amiE, Aliphatic amidase in Pseudomonas aeruginosa

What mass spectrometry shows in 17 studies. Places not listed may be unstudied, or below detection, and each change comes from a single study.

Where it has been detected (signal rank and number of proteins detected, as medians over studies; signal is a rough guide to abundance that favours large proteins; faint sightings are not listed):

pellicle biofilm  rank 140 of 1800 (1 study)
cultured cells  rank 610 of 2800 (13 studies, middle half 330 to 1100)
cultured cells (Pseudomonas aeruginosa with Pseudomonas phage phiKZ)  rank 710 of 3000 (2 studies, 400 to 1000)

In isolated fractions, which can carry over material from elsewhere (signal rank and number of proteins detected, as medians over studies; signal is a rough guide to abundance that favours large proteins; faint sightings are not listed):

cultured cells, membranes  rank 960 of 3600 (1 study)

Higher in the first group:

Pseudomonas aeruginosa clinical isolate LESB58 grown in cation-adjusted Mueller-Hinton broth; carbenicillin (4 h) vs untreated 4 h control: 4.3x (n=4)
Pseudomonas aeruginosa cultured in LB medium to early stationary phase; oxaborole-resistant mutant 5 vs wild type: 2.3x (n=4)
Pseudomonas aeruginosa cultured in LB medium to early stationary phase; oxaborole-resistant mutant 7 vs wild type: 2.2x (n=4)

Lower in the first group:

Pseudomonas aeruginosa UCBPP-PA14 cells in MOPS minimal medium; 24 h carbon starvation (after nitrogen starvation) vs 48 h nitrogen starvation: 1.5x (n=4)
Pseudomonas aeruginosa UCBPP-PA14 cells in MOPS minimal medium; nutrient-replete growth vs 48 h nitrogen starvation: 4.7x (n=4)
Pseudomonas aeruginosa PA14 liquid cultures; 3 h vs 1 h of growth: 2.3x (n=4)
Pseudomonas aeruginosa PA14 liquid cultures; 6 h vs 1 h of growth: 1.5x (n=4)